## Ribonuclease pancreatic (Rnase1), Mus musculus [P00683]

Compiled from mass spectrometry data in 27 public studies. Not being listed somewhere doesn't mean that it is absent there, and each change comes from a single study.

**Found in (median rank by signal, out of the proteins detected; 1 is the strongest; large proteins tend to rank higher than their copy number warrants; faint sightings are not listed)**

prostate — #83 of 3100 (2 studies, 29 to 140)
pancreas — #190 of 2700 (5 studies, 27 to 1100)
pancreatic islets — #560 of 5500 (5 studies, 240 to 3200)
saliva — #660 of 2700 (1 study)
intestine — #1100 of 6000 (4 studies, 940 to 1700)
cerebrospinal fluid — #610 of 1100 (3 studies, 230 to 1400)
urine — #670 of 1200 (2 studies, 290 to 1100)
stomach — #2000 of 8000 (2 studies, 1200 to 2800)
Paneth cells — #3200 of 4600 (1 study)

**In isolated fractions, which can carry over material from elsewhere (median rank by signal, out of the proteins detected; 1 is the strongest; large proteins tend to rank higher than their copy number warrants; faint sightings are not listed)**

pancreas, peptide fraction (molecular weight cut-off filtrate) — #28 of 510 (1 study)
pancreas, soluble fraction — #380 of 4000 (1 study)
prostate dorsolateral lobe, extracellular matrix — #350 of 1200 (1 study)

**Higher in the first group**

proximal tubule megalin deletion vs Cre-negative control, before cardiac arrest and CPR [24 h urine collections from adult LRP2(fl/fl);apoE-Cre mice]: 15x (n=2)

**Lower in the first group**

A30P alpha-synuclein transgenic vs wild type, at 18 months of age [cerebrospinal fluid of mice]: 1.6x (n=6)
18 months vs 3 months of age, A30P transgenic [cerebrospinal fluid of mice]: 2.2x (n=6)

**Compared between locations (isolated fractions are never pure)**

kidney vs liver, ZT10 [Mus musculus nuclear extract]: 15x lower (n=3)
lung vs liver, ZT7 [Mus musculus nuclear extract]: quantified only in Liver ZT7 (n=3)
lung vs liver, ZT10 [Mus musculus nuclear extract]: quantified only in Liver ZT10 (n=3)